Proteins of wild-type mouse liver on normal chow (rows 1–353 of 2472)

Whole livers were taken from wild-type mice kept on a standard chow diet. They serve as the baseline group in a study of how loss of ACOD1, the mitochondrial enzyme that makes the immunoregulatory metabolite itaconate, affects liver responses to a high-fat diet. Proteins were identified by label-free mass spectrometry and ranked by spectral counts.

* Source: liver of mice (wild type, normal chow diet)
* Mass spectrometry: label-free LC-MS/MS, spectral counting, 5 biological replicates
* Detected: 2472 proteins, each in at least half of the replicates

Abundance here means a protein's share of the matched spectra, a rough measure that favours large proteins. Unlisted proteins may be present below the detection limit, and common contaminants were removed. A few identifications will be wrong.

Rank,Gene name,Name,Abundance (%),Detected in
1,Cps1,"Carbamoyl-phosphate synthase [ammonia], mitochondrial",2.2,5/5
2,Eef1a1,Elongation factor 1-alpha 1,0.93,5/5
3,Bhmt,Betaine--homocysteine S-methyltransferase 1,0.84,5/5
4,Hspd1,"60 kDa heat shock protein, mitochondrial",0.81,5/5
5,Ass1,Argininosuccinate synthase,0.76,5/5
6,Atp5f1b,"ATP synthase F(1) complex catalytic subunit beta, mitochondrial",0.69,5/5
7,Fasn,Fatty acid synthase,0.67,5/5
8,Glud1,"Glutamate dehydrogenase 1, mitochondrial",0.61,5/5
9,Rgn,Regucalcin,0.6,5/5
10,Acaa2,"3-ketoacyl-CoA thiolase, mitochondrial",0.52,5/5
11,Dmgdh,"Dimethylglycine dehydrogenase, mitochondrial",0.49,5/5
12,Pc,"Pyruvate carboxylase, mitochondrial",0.47,5/5
13,Aldh2,"Aldehyde dehydrogenase, mitochondrial",0.47,5/5
14,Gsta3,Glutathione S-transferase A3,0.45,5/5
15,Fabp1,"Fatty acid-binding protein, liver",0.44,5/5
16,Gstm1,Glutathione S-transferase Mu 1,0.42,5/5
17,Sardh,"Sarcosine dehydrogenase, mitochondrial",0.42,5/5
18,Prdx6,Peroxiredoxin-6,0.41,5/5
19,Atp5f1a,"ATP synthase F(1) complex subunit alpha, mitochondrial",0.41,5/5
20,Eno1,Alpha-enolase,0.41,5/5
21,Cat,Catalase,0.41,5/5
22,Hspa5,Endoplasmic reticulum chaperone BiP,0.41,5/5
23,Aldh1a1,Aldehyde dehydrogenase 1A1,0.4,5/5
24,Hsp90b1,Endoplasmin,0.39,5/5
25,P4hb,Protein disulfide-isomerase,0.38,5/5
26,Acox1,Peroxisomal acyl-coenzyme A oxidase 1,0.38,5/5
27,Selenbp2,Selenium-binding protein 2,0.38,5/5
28,Hbb-b1,Hemoglobin subunit beta-1,0.38,5/5
29,Aldh1l1,Cytosolic 10-formyltetrahydrofolate dehydrogenase,0.37,5/5
30,Hadha,"Trifunctional enzyme subunit alpha, mitochondrial",0.37,5/5
31,Etfa,"Electron transfer flavoprotein subunit alpha, mitochondrial",0.37,5/5
32,Alb,Albumin,0.36,5/5
33,Pygl,"Glycogen phosphorylase, liver form",0.35,5/5
34,Hsp90ab1,Heat shock protein HSP 90-beta,0.35,5/5
35,Arg1,Arginase-1,0.35,5/5
36,Fbp1,"Fructose-1,6-bisphosphatase 1",0.35,5/5
37,Hspa8,Heat shock cognate 71 kDa protein,0.34,5/5
38,Gapdh,Glyceraldehyde-3-phosphate dehydrogenase,0.34,5/5
39,Fah,Fumarylacetoacetase,0.34,5/5
40,Ahcy,Adenosylhomocysteinase,0.34,5/5
41,Myh9,Myosin-9,0.33,5/5
42,Adh1,Alcohol dehydrogenase 1,0.33,5/5
43,Hspa9,"Stress-70 protein, mitochondrial",0.33,5/5
44,Tkfc,Triokinase/FMN cyclase,0.32,5/5
45,Otc,"Ornithine transcarbamylase, mitochondrial",0.3,5/5
46,Ces1d,Carboxylesterase 1D,0.29,5/5
47,Scp2,Non-specific lipid-transfer protein,0.29,5/5
48,Aldob,Fructose-bisphosphate aldolase B,0.29,5/5
49,Hpd,4-hydroxyphenylpyruvate dioxygenase,0.29,5/5
50,Hba,Hemoglobin subunit alpha,0.28,5/5
51,Cyp2f2,Cytochrome P450 2F2,0.28,5/5
52,Sptan1,"Spectrin alpha chain, non-erythrocytic 1",0.28,5/5
53,Ces1f,Carboxylesterase 1F,0.28,5/5
54,Pgm1,Phosphoglucomutase-1,0.28,5/5
55,Cltc,Clathrin heavy chain 1,0.28,5/5
56,Idh1,Isocitrate dehydrogenase [NADP] cytoplasmic,0.28,5/5
57,Ca3,Carbonic anhydrase 3,0.27,5/5
58,Hgd,"Homogentisate 1,2-dioxygenase",0.26,5/5
59,Asl,Argininosuccinate lyase,0.26,5/5
60,Eef2,Elongation factor 2,0.26,5/5
61,Ephx2,Bifunctional epoxide hydrolase 2,0.26,5/5
62,Aco1,Cytoplasmic aconitate hydratase,0.26,5/5
63,Aldh4a1,"Delta-1-pyrroline-5-carboxylate dehydrogenase, mitochondrial",0.26,5/5
64,Hmgcs2,"Hydroxymethylglutaryl-CoA synthase, mitochondrial",0.25,5/5
65,Acat1,"Acetyl-CoA acetyltransferase, mitochondrial",0.25,5/5
66,Pklr,Pyruvate kinase PKLR,0.25,5/5
67,Mat1a,S-adenosylmethionine synthase isoform type-1,0.25,5/5
68,Abcd3,ATP-binding cassette sub-family D member 3,0.24,5/5
69,Aox3,Aldehyde oxidase 3,0.24,5/5
70,Actn4,Alpha-actinin-4,0.23,5/5
71,Ugp2,UTP--glucose-1-phosphate uridylyltransferase,0.23,5/5
72,Pgk1,Phosphoglycerate kinase 1,0.22,5/5
73,Adh5,Alcohol dehydrogenase class-3,0.22,5/5
74,Ehhadh,Peroxisomal bifunctional enzyme,0.22,5/5
75,Akr1c6,Estradiol 17 beta-dehydrogenase 5,0.22,5/5
76,Cyp2c37,Cytochrome P450 2C37,0.22,5/5
77,Cyp2e1,Cytochrome P450 2E1,0.22,5/5
78,Tkt,Transketolase,0.21,5/5
79,Acly,ATP-citrate synthase,0.21,5/5
80,Ganab,Neutral alpha-glucosidase AB,0.21,5/5
81,Adk,Adenosine kinase,0.21,5/5
82,Hadhb,"Trifunctional enzyme subunit beta, mitochondrial",0.21,5/5
83,Actc1,"Actin, alpha cardiac muscle 1",0.21,5/5
84,Cyp2a12,Cytochrome P450 2A12,0.21,5/5
85,Acsl1,Long-chain-fatty-acid--CoA ligase 1,0.2,5/5
86,Oat,"Ornithine aminotransferase, mitochondrial",0.2,5/5
87,Aldh7a1,Alpha-aminoadipic semialdehyde dehydrogenase,0.2,5/5
88,Mdh1,"Malate dehydrogenase, cytoplasmic",0.2,5/5
89,Sec14l2,SEC14-like protein 2,0.2,5/5
90,Pdia3,Protein disulfide-isomerase A3,0.2,5/5
91,Aass,"Alpha-aminoadipic semialdehyde synthase, mitochondrial",0.19,5/5
92,Acaa1a,"3-ketoacyl-CoA thiolase A, peroxisomal",0.19,5/5
93,Acadvl,"Very long-chain specific acyl-CoA dehydrogenase, mitochondrial",0.19,5/5
94,Iqgap2,Ras GTPase-activating-like protein IQGAP2,0.19,5/5
95,Mttp,Microsomal triglyceride transfer protein large subunit,0.19,5/5
96,Uox,Uricase,0.19,5/5
97,Qdpr,Dihydropteridine reductase,0.19,5/5
98,Comt,Catechol O-methyltransferase,0.19,5/5
99,Ak2,"Adenylate kinase 2, mitochondrial",0.19,5/5
100,Calr,Calreticulin,0.19,5/5
101,Ces2a,Pyrethroid hydrolase Ces2a,0.19,5/5
102,Ugt2b17,UDP-glucuronosyltransferase 2B17,0.19,5/5
103,C3,Complement C3,0.19,5/5
104,Mthfd1,"C-1-tetrahydrofolate synthase, cytoplasmic",0.19,5/5
105,Anxa6,Annexin A6,0.18,5/5
106,Cyp2d26,Cytochrome P450 2D26,0.18,5/5
107,Ldha,L-lactate dehydrogenase A chain,0.18,5/5
108,Vcp,Transitional endoplasmic reticulum ATPase,0.18,5/5
109,Por,NADPH--cytochrome P450 reductase,0.17,5/5
110,Tuba1a,Tubulin alpha-1A chain,0.17,5/5
111,Hsd17b4,Peroxisomal multifunctional enzyme type 2,0.17,5/5
112,Hnrnpa2b1,Heterogeneous nuclear ribonucleoproteins A2/B1,0.17,5/5
113,Mgst1,Microsomal glutathione S-transferase 1,0.17,5/5
114,Uqcrc2,"Cytochrome b-c1 complex subunit 2, mitochondrial",0.17,5/5
115,Dld,"Dihydrolipoyl dehydrogenase, mitochondrial",0.17,5/5
116,Dync1h1,Cytoplasmic dynein 1 heavy chain 1,0.17,5/5
117,Gbe1,"1,4-alpha-glucan-branching enzyme",0.17,5/5
118,Vdac1,Non-selective voltage-gated ion channel VDAC1,0.16,5/5
119,Acsf2,"Medium-chain acyl-CoA ligase ACSF2, mitochondrial",0.16,5/5
120,Uroc1,Urocanate hydratase,0.16,5/5
121,Hacl1,2-hydroxyacyl-CoA lyase 1,0.16,5/5
122,Hdlbp,Vigilin,0.16,5/5
123,Aldh1a7,"Aldehyde dehydrogenase, cytosolic 1",0.16,5/5
124,Cyb5a,Cytochrome b5,0.16,5/5
125,Ugt1a6,UDP-glucuronosyltransferase 1A6,0.16,5/5
126,Acsm1,"Acyl-coenzyme A synthetase ACSM1, mitochondrial",0.16,5/5
127,Cyb5r3,NADH-cytochrome b5 reductase 3,0.15,5/5
128,Gnmt,Glycine N-methyltransferase,0.15,5/5
129,Gpi,Glucose-6-phosphate isomerase,0.15,5/5
130,Tubb4b,Tubulin beta-4B chain,0.15,5/5
131,Gdi2,Rab GDP dissociation inhibitor beta,0.15,5/5
132,Slc25a13,Calcium-binding mitochondrial carrier protein Aralar2,0.15,5/5
133,Me1,NADP-dependent malic enzyme,0.15,5/5
134,Snd1,Staphylococcal nuclease domain-containing protein 1,0.15,5/5
135,Cpt2,"Carnitine O-palmitoyltransferase 2, mitochondrial",0.15,5/5
136,Slc25a5,ADP/ATP translocase 2,0.15,5/5
137,Tpi1,Triosephosphate isomerase,0.15,5/5
138,Mug1,Murinoglobulin-1,0.15,5/5
139,Canx,Calnexin,0.15,5/5
140,Ftcd,Formimidoyltransferase-cyclodeaminase,0.14,5/5
141,Ces3a,Carboxylesterase 3A,0.14,5/5
142,Slc27a2,Long-chain fatty acid transport protein 2,0.14,5/5
143,Sord,Sorbitol dehydrogenase,0.14,5/5
144,Haao,"3-hydroxyanthranilate 3,4-dioxygenase",0.14,5/5
145,Cyp2c29,Cytochrome P450 2C29,0.14,5/5
146,Krt18,"Keratin, type I cytoskeletal 18",0.14,5/5
147,Mup18,Major urinary protein 18,0.14,3/5
148,Rrbp1,Ribosome-binding protein 1,0.14,5/5
149,Krt8,"Keratin, type II cytoskeletal 8",0.14,5/5
150,Gstp1,Glutathione S-transferase P 1,0.14,5/5
151,Blvrb,Flavin reductase (NADPH),0.14,5/5
152,Rps15a,Small ribosomal subunit protein uS8,0.14,5/5
153,Hyou1,Hypoxia up-regulated protein 1,0.14,5/5
154,Mdh2,"Malate dehydrogenase, mitochondrial",0.14,5/5
155,Rpn1,Dolichyl-diphosphooligosaccharide--protein glycosyltransferase subunit 1,0.14,5/5
156,Pah,Phenylalanine-4-hydroxylase,0.14,5/5
157,Gls2,"Glutaminase liver isoform, mitochondrial",0.14,5/5
158,Pck1,"Phosphoenolpyruvate carboxykinase, cytosolic [GTP]",0.14,5/5
159,Phb,Prohibitin,0.14,5/5
160,Fmo5,Flavin-containing monooxygenase 5,0.14,5/5
161,Ugt2a3,UDP-glucuronosyltransferase 2A3,0.14,5/5
162,Aco2,"Aconitate hydratase, mitochondrial",0.14,5/5
163,Pcca,"Propionyl-CoA carboxylase alpha chain, mitochondrial",0.14,5/5
164,Ephx1,Epoxide hydrolase 1,0.14,5/5
165,Selenbp1,Methanethiol oxidase,0.13,5/5
166,Hsd17b10,3-hydroxyacyl-CoA dehydrogenase type-2,0.13,5/5
167,Akr1d1,Aldo-keto reductase family 1 member D1,0.13,5/5
168,Ndrg2,Protein NDRG2,0.13,5/5
169,Cth,Cystathionine gamma-lyase,0.13,5/5
170,Hsp90aa1,Heat shock protein HSP 90-alpha,0.13,5/5
171,Cyp3a11,Cytochrome P450 3A11,0.13,5/5
172,Atp5pd,"ATP synthase peripheral stalk subunit d, mitochondrial",0.13,5/5
173,Gstz1,Maleylacetoacetate isomerase,0.13,5/5
174,Aldh6a1,"Methylmalonate-semialdehyde/malonate-semialdehyde dehydrogenase [acylating], mitochondrial",0.13,5/5
175,Hal,Histidine ammonia-lyase,0.13,5/5
176,Gulo,L-gulonolactone oxidase,0.13,5/5
177,Inmt,Indolethylamine N-methyltransferase,0.12,5/5
178,Fdps,Farnesyl pyrophosphate synthase,0.12,5/5
179,Rpn2,Dolichyl-diphosphooligosaccharide--protein glycosyltransferase subunit 2,0.12,5/5
180,Fh,"Fumarate hydratase, mitochondrial",0.12,5/5
181,Pdia4,Protein disulfide-isomerase A4,0.12,5/5
182,Eprs1,Bifunctional glutamate/proline--tRNA ligase,0.12,5/5
183,Amdhd1,Probable imidazolonepropionase,0.12,5/5
184,Gpd1,"Glycerol-3-phosphate dehydrogenase [NAD(+)], cytoplasmic",0.12,5/5
185,Got2,"Aspartate aminotransferase, mitochondrial",0.12,5/5
186,Cyp2d9,Cytochrome P450 2D9,0.12,5/5
187,Acat2,"Acetyl-CoA acetyltransferase, cytosolic",0.12,5/5
188,Anxa5,Annexin A5,0.12,5/5
189,Actb,"Actin, cytoplasmic 1",0.12,5/5
190,Dpys,Dihydropyrimidinase,0.12,5/5
191,Gclc,Glutamate--cysteine ligase catalytic subunit,0.12,5/5
192,Hadh,"Hydroxyacyl-coenzyme A dehydrogenase, mitochondrial",0.12,5/5
193,Dpyd,Dihydropyrimidine dehydrogenase [NADP(+)],0.12,5/5
194,Pgrmc1,Membrane-associated progesterone receptor component 1,0.12,5/5
195,Flnb,Filamin-B,0.12,5/5
196,Tf,Serotransferrin,0.12,5/5
197,Hibadh,"3-hydroxyisobutyrate dehydrogenase, mitochondrial",0.12,5/5
198,Uqcrc1,"Cytochrome b-c1 complex subunit 1, mitochondrial",0.12,5/5
199,Gys2,"Glycogen [starch] synthase, liver",0.12,5/5
200,Ogdh,2-oxoglutarate dehydrogenase complex component E1,0.12,5/5
201,Decr1,"2,4-dienoyl-CoA reductase [(3E)-enoyl-CoA-producing], mitochondrial",0.12,5/5
202,Ugdh,UDP-glucose 6-dehydrogenase,0.12,5/5
203,Cyp2d10,Cytochrome P450 2D10,0.11,5/5
204,Pccb,"Propionyl-CoA carboxylase beta chain, mitochondrial",0.11,5/5
205,Cyp1a2,Cytochrome P450 1A2,0.11,5/5
206,Prdx1,Peroxiredoxin-1,0.11,5/5
207,Aldh8a1,2-aminomuconic semialdehyde dehydrogenase,0.11,5/5
208,Lap3,Cytosol aminopeptidase,0.11,5/5
209,Gcdh,"Glutaryl-CoA dehydrogenase, mitochondrial",0.11,5/5
210,H4c1,Histone H4,0.11,5/5
211,Slc27a5,Long-chain fatty acid transport protein 5,0.11,5/5
212,Mmut,"Methylmalonyl-CoA mutase, mitochondrial",0.11,5/5
213,Pgam1,Phosphoglycerate mutase 1,0.11,5/5
214,Serpina1b,Alpha-1-antitrypsin 1-2,0.11,5/5
215,Acadl,"Long-chain specific acyl-CoA dehydrogenase, mitochondrial",0.11,5/5
216,Psmd2,26S proteasome non-ATPase regulatory subunit 2,0.11,5/5
217,Ugt1a1,UDP-glucuronosyltransferase 1A1,0.11,5/5
218,Etfb,Electron transfer flavoprotein subunit beta,0.11,5/5
219,Echs1,"Enoyl-CoA hydratase, mitochondrial",0.11,5/5
220,Acads,"Short-chain specific acyl-CoA dehydrogenase, mitochondrial",0.11,5/5
221,Serpina3k,Serine protease inhibitor A3K,0.11,5/5
222,Abat,"4-aminobutyrate aminotransferase, mitochondrial",0.11,5/5
223,Ddc,Aromatic-L-amino-acid decarboxylase,0.11,5/5
224,Atp5po,"ATP synthase peripheral stalk subunit OSCP, mitochondrial",0.11,5/5
225,Nme1,Nucleoside diphosphate kinase A,0.11,5/5
226,Eif4a1,Eukaryotic initiation factor 4A-I,0.11,5/5
227,Dbt,"Lipoamide acyltransferase component of branched-chain alpha-keto acid dehydrogenase complex, mitochondrial",0.11,5/5
228,Lonp1,"Lon protease homolog, mitochondrial",0.11,5/5
229,Rida,2-iminobutanoate/2-iminopropanoate deaminase,0.11,5/5
230,Suox,"Sulfite oxidase, mitochondrial",0.11,5/5
231,Akr1a1,Aldo-keto reductase family 1 member A1,0.11,5/5
232,Phb2,Prohibitin-2,0.11,5/5
233,Pzp,Pregnancy zone protein,0.11,5/5
234,Kynu,Kynureninase,0.11,5/5
235,Sdha,"Succinate dehydrogenase [ubiquinone] flavoprotein subunit, mitochondrial",0.1,5/5
236,Ddost,Dolichyl-diphosphooligosaccharide--protein glycosyltransferase 48 kDa subunit,0.1,5/5
237,Got1,"Aspartate aminotransferase, cytoplasmic",0.1,5/5
238,Tln1,Talin-1,0.1,5/5
239,Pipox,Peroxisomal sarcosine oxidase,0.1,5/5
240,Rdx,Radixin,0.1,5/5
241,Copa,Coatomer subunit alpha,0.1,5/5
242,Chdh,"Choline dehydrogenase, mitochondrial",0.1,5/5
243,Maob,Amine oxidase [flavin-containing] B,0.1,5/5
244,Sult1a1,Sulfotransferase 1A1,0.1,5/5
245,Ndufs2,"NADH dehydrogenase [ubiquinone] iron-sulfur protein 2, mitochondrial",0.099,5/5
246,Sptbn1,"Spectrin beta chain, non-erythrocytic 1",0.099,5/5
247,Rpsa,Small ribosomal subunit protein uS2,0.099,5/5
248,Cyp27a1,"Sterol 26-hydroxylase, mitochondrial",0.097,5/5
249,Agxt2,"Alanine--glyoxylate aminotransferase 2, mitochondrial",0.097,5/5
250,Cyp4a12a,Cytochrome P450 4A12A,0.097,5/5
251,Vars1,Valine--tRNA ligase,0.097,5/5
252,Suclg1,"Succinate--CoA ligase [ADP/GDP-forming] subunit alpha, mitochondrial",0.097,5/5
253,Shmt2,"Serine hydroxymethyltransferase, mitochondrial",0.096,5/5
254,Aldh9a1,4-trimethylaminobutyraldehyde dehydrogenase,0.096,5/5
255,Hsd11b1,11-beta-hydroxysteroid dehydrogenase 1,0.096,5/5
256,Uba1,Ubiquitin-like modifier-activating enzyme 1,0.096,5/5
257,Ndufa9,"NADH dehydrogenase [ubiquinone] 1 alpha subcomplex subunit 9, mitochondrial",0.095,5/5
258,Rplp0,Large ribosomal subunit protein uL10,0.095,5/5
259,Lrpprc,"Leucine-rich PPR motif-containing protein, mitochondrial",0.095,5/5
260,Khk,Ketohexokinase,0.095,5/5
261,Idh2,"Isocitrate dehydrogenase [NADP], mitochondrial",0.095,5/5
262,Cct6a,T-complex protein 1 subunit zeta,0.094,5/5
263,Copb1,Coatomer subunit beta,0.094,5/5
264,Pdia6,Protein disulfide-isomerase A6,0.093,5/5
265,Mup20,Major urinary protein 20,0.093,5/5
266,Dpp4,Dipeptidyl peptidase 4,0.093,5/5
267,Sod2,"Superoxide dismutase [Mn], mitochondrial",0.093,5/5
268,Suclg2,"Succinate--CoA ligase [GDP-forming] subunit beta, mitochondrial",0.093,5/5
269,Cyp2c70,Cytochrome P450 2C70,0.093,5/5
270,Serpina1d,Alpha-1-antitrypsin 1-4,0.092,5/5
271,Apoa1,Apolipoprotein A-I,0.092,5/5
272,Mtco2,Cytochrome c oxidase subunit 2,0.092,5/5
273,Hagh,"Hydroxyacylglutathione hydrolase, mitochondrial",0.092,5/5
274,Glyat,Glycine N-acyltransferase,0.092,5/5
275,Aadac,Arylacetamide deacetylase,0.092,5/5
276,Cand1,Cullin-associated NEDD8-dissociated protein 1,0.091,5/5
277,Acaca,Acetyl-CoA carboxylase 1,0.091,5/5
278,Baat,Bile acid-CoA:amino acid N-acyltransferase,0.091,5/5
279,Ivd,"Isovaleryl-CoA dehydrogenase, mitochondrial",0.09,5/5
280,Ptbp1,Polypyrimidine tract-binding protein 1,0.09,5/5
281,Dhdh,"Trans-1,2-dihydrobenzene-1,2-diol dehydrogenase",0.09,5/5
282,Aldh3a2,Aldehyde dehydrogenase family 3 member A2,0.09,5/5
283,Etfdh,"Electron transfer flavoprotein-ubiquinone oxidoreductase, mitochondrial",0.089,5/5
284,Ces1,Liver carboxylesterase 1,0.089,5/5
285,Gm4952,Glycine N-acyltransferase-like protein,0.089,5/5
286,Pbld1,Phenazine biosynthesis-like domain-containing protein 1,0.089,5/5
287,Gcn1,Stalled ribosome sensor GCN1,0.087,5/5
288,Keg1,Glycine N-acyltransferase-like protein Keg1,0.086,5/5
289,Atp1a1,Sodium/potassium-transporting ATPase subunit alpha-1,0.086,5/5
290,Acadm,"Medium-chain specific acyl-CoA dehydrogenase, mitochondrial",0.086,5/5
291,Rdh7,Retinol dehydrogenase 7,0.086,5/5
292,Mccc1,"Methylcrotonoyl-CoA carboxylase subunit alpha, mitochondrial",0.085,5/5
293,Cyp2c40,Cytochrome P450 2C40,0.085,5/5
294,Acsl5,Long-chain-fatty-acid--CoA ligase 5,0.085,5/5
295,Akr1c13,Aldo-keto reductase family 1 member C13,0.085,5/5
296,H2aj,Histone H2A.J,0.085,5/5
297,Hspe1,"10 kDa heat shock protein, mitochondrial",0.084,5/5
298,Bphl,Serine hydrolase BPHL,0.084,5/5
299,Glo1,Lactoylglutathione lyase,0.084,5/5
300,Tst,Thiosulfate sulfurtransferase,0.084,5/5
301,Cyp2j5,Cytochrome P450 2J5,0.083,5/5
302,Cpt1a,"Carnitine O-palmitoyltransferase 1, liver isoform",0.083,5/5
303,Ndufs1,"NADH-ubiquinone oxidoreductase 75 kDa subunit, mitochondrial",0.083,5/5
304,Cct2,T-complex protein 1 subunit beta,0.083,5/5
305,Oplah,5-oxoprolinase,0.083,5/5
306,Ddt,D-dopachrome decarboxylase,0.083,5/5
307,Hnrnpa3,Heterogeneous nuclear ribonucleoprotein A3,0.082,5/5
308,Gstt1,Glutathione S-transferase theta-1,0.081,5/5
309,Pdia5,Protein disulfide-isomerase A5,0.081,5/5
310,Atp5pb,"ATP synthase peripheral stalk subunit b, mitochondrial",0.08,5/5
311,Rplp2,Large ribosomal subunit protein P2,0.08,5/5
312,Alad,Delta-aminolevulinic acid dehydratase,0.08,5/5
313,Gckr,Glucokinase regulatory protein,0.079,5/5
314,Ces3b,Carboxylesterase 3B,0.079,5/5
315,Gpd1l,Glycerol-3-phosphate dehydrogenase 1-like protein,0.079,5/5
316,Atp5f1c,"ATP synthase F(1) complex subunit gamma, mitochondrial",0.079,5/5
317,Prodh,"Proline dehydrogenase 1, mitochondrial",0.078,5/5
318,Xdh,Xanthine dehydrogenase/oxidase,0.078,5/5
319,Cyp7b1,Cytochrome P450 7B1,0.078,5/5
320,Ces2e,Pyrethroid hydrolase Ces2e,0.077,5/5
321,Cyp2c50,Cytochrome P450 2C50,0.076,5/5
322,Slc25a3,"Phosphate carrier protein, mitochondrial",0.076,5/5
323,Hmgcl,"Hydroxymethylglutaryl-CoA lyase, mitochondrial",0.076,5/5
324,Ppa1,Inorganic pyrophosphatase,0.076,5/5
325,Cct5,T-complex protein 1 subunit epsilon,0.075,5/5
326,Aars1,"Alanine--tRNA ligase, cytoplasmic",0.075,5/5
327,Aifm1,"Apoptosis-inducing factor 1, mitochondrial",0.075,5/5
328,Vwa8,von Willebrand factor A domain-containing protein 8,0.075,5/5
329,Entpd5,Ectonucleoside triphosphate diphosphohydrolase 5,0.075,5/5
330,Fgb,Fibrinogen beta chain,0.074,5/5
331,Nnt,"NAD(P) transhydrogenase, mitochondrial",0.074,4/5
332,Lrp1,Prolow-density lipoprotein receptor-related protein 1,0.074,5/5
333,Apob,Apolipoprotein B-100,0.074,5/5
334,Apoe,Apolipoprotein E,0.074,5/5
335,Coq9,"Ubiquinone biosynthesis protein COQ9, mitochondrial",0.073,5/5
336,Psmd6,26S proteasome non-ATPase regulatory subunit 6,0.073,5/5
337,Naprt,Nicotinate phosphoribosyltransferase,0.073,5/5
338,Shmt1,"Serine hydroxymethyltransferase, cytosolic",0.073,5/5
339,Hnrnpl,Heterogeneous nuclear ribonucleoprotein L,0.072,5/5
340,Tars1,"Threonine--tRNA ligase 1, cytoplasmic",0.072,5/5
341,Ak3,"GTP:AMP phosphotransferase AK3, mitochondrial",0.072,5/5
342,Esd,S-formylglutathione hydrolase,0.072,5/5
343,Nherf1,Na(+)/H(+) exchange regulatory cofactor NHE-RF1,0.072,5/5
344,Sec31a,Protein transport protein Sec31A,0.072,5/5
345,Sucla2,"Succinate--CoA ligase [ADP-forming] subunit beta, mitochondrial",0.071,5/5
346,Faah,Fatty-acid amide hydrolase 1,0.071,5/5
347,Ces2c,Acylcarnitine hydrolase,0.071,5/5
348,Rps24,Small ribosomal subunit protein eS24,0.071,5/5
349,Rps7,Small ribosomal subunit protein eS7,0.07,5/5
350,Hibch,"3-hydroxyisobutyryl-CoA hydrolase, mitochondrial",0.07,5/5
351,Lmna,Prelamin-A/C,0.069,5/5
352,Uggt1,UDP-glucose:glycoprotein glucosyltransferase 1,0.069,5/5
353,Hsd17b2,Estradiol 17-beta-dehydrogenase 2,0.069,5/5

Carbamoyl-phosphate synthase 1 heads the list, and other urea cycle enzymes (argininosuccinate synthase, ornithine transcarbamylase, arginase-1) rank near the top with the cytosolic betaine-homocysteine methyltransferase, glutamate dehydrogenase and other mitochondrial enzymes, as expected for hepatocytes. Hemoglobin chains come from blood retained in the organ. Values are each protein's share of all spectra in the sample, not absolute amounts.